SEC14-like protein 2 (SEC14L2), Bos taurus

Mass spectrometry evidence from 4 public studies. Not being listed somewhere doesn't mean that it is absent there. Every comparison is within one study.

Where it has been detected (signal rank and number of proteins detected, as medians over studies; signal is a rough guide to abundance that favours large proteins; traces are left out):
  vitreous humor [rank 800 of 1200 (1 study)]
  arcuate nucleus [rank 3000 of 4300 (1 study)]

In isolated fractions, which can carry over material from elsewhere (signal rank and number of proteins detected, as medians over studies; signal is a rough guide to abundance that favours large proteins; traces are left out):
  lens cortex, insoluble fraction [rank 210 of 1200 (1 study)]

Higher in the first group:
  heat inactivation after EV depletion vs no heat inactivation [small extracellular vesicles isolated by ultracentrifugation from foetal bovine serum]: 2.9-fold (n=3)
  heat inactivation after EV depletion vs heat inactivation before EV depletion [small extracellular vesicles isolated by ultracentrifugation from foetal bovine serum]: 1.7-fold (n=3)

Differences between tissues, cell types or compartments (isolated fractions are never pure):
  outer cortex region 1 vs outer cortex region 2 [insoluble fraction of lens cortex fiber cells from bovine lenses]: 3.2-fold lower (n=4)